## Heart metabolites in young (5-6-month) versus old (26-month) untreated C57BL/6 mice

Hearts from untreated young adult (5-6-month-old) C57BL/6 mice were compared with hearts from untreated old (26-month-old) mice. The goal was to describe how the cardiac metabolite profile changes with age. Polar metabolites were measured with a targeted HILIC LC-MS/MS panel.

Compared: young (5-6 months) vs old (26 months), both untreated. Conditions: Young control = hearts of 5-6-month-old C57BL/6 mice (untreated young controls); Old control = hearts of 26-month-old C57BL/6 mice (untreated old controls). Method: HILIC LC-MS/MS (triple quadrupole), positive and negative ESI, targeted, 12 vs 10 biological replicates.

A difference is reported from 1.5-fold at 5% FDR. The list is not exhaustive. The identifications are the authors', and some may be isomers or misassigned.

Of 184 compounds compared, 3 were higher and 9 lower in “Young control” than in “Old control”.

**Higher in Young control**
molecule,fold,same direction in,q
Carnosine,2x,12/12,3e-05
beta-Alanine,1.6x,12/12,0.0006
Anserine,1.5x,12/12,2e-06

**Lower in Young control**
metabolite,fold,same direction in,q
Fructose bisphosphate,2.5x,12/12,0.001
Cystine,2.1x,12/12,0.02
Hexose phosphate,2.1x,11/12,0.02
Erythrose 4-phosphate,1.9x,11/12,0.02
Glyceraldehyde 3-phosphate,1.8x,12/12,0.0005
Dihydroxyacetone phosphate,1.7x,12/12,0.0009
1-Methylhistidine or 3-Methylhistidine,1.6x,12/12,0.007
Indoxyl sulfate,1.6x,11/12,0.04
Pipecolic acid,1.5x,12/12,0.02

Young hearts have more carnosine, anserine and their building block beta-alanine. These histidine dipeptides act as buffers and antioxidants in muscle. Young hearts also have less of several glycolytic and pentose-phosphate intermediates (fructose bisphosphate, hexose phosphate, glyceraldehyde 3-phosphate, dihydroxyacetone phosphate, erythrose 4-phosphate); because these intermediates shift quickly after death, part of that difference could reflect how fast each heart was frozen.